# Os04g0339400 – Probable aldo-keto reductase 3, Oryza sativa [Q7XQ45]

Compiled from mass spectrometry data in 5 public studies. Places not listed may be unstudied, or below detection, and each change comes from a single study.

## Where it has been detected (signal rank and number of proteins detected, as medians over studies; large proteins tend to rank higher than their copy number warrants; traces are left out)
- cultured cells	no. 120 of 1900 (1 study)
- leaf (Oryza sativa with Magnaporthe oryzae)	no. 400 of 1600 (1 study)
- leaf	no. 1600 of 4600 (2 studies, 610 to 2600)
- seedling	no. 2700 of 4200 (1 study)